# Pseudomonas putida oxyR Oxidative and nitrosative stress transcriptional dual regulator [Q88C74]

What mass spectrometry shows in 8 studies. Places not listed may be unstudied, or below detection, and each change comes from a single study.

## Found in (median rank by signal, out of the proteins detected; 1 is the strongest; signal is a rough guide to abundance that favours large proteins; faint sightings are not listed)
- cultured cells [no. 670 of 2100 (8 studies, middle half 640 to 730)]

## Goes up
- isoprenol vs no isoprenol, in Pseudomonas putida KT2440 strain HGL0640 cultured in M9 glucose medium: 1.9x (n=3)

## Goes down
- CRISPRi PP_0751+PP_0814+PP_4189 vs control strain, in Pseudomonas putida KT2440 CRISPRi strains engineered for isoprenol production: 1.7x (n=3)
- CRISPRi PP_0751+PP_2136 vs control strain, in Pseudomonas putida KT2440 CRISPRi strains engineered for isoprenol production: 1.9x (n=3)
- CRISPRi PP_0812+PP_0813+PP_0814 vs control strain, in Pseudomonas putida KT2440 CRISPRi strains engineered for isoprenol production: 1.8x (n=3)
- CRISPRi PP_0812+PP_0813+PP_4189 vs control strain, in Pseudomonas putida KT2440 CRISPRi strains engineered for isoprenol production: 1.6x (n=3)